Catechol O-methyltransferase (Comt), Cricetulus griseus

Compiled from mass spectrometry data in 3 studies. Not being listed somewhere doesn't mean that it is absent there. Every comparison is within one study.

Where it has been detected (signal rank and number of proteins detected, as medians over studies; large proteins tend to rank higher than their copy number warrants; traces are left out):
CHO-K1GS cells  #1300 of 4700 (1 study)
CHO-K1 cells  #1300 of 4400 (3 studies, 1000 to 1400)

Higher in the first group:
non-antibody-producing CHO-K1GS cells grown in shake-flask culture | stationary phase (168 h) vs exponential growth phase (96 h) | 1.6-fold (n=4)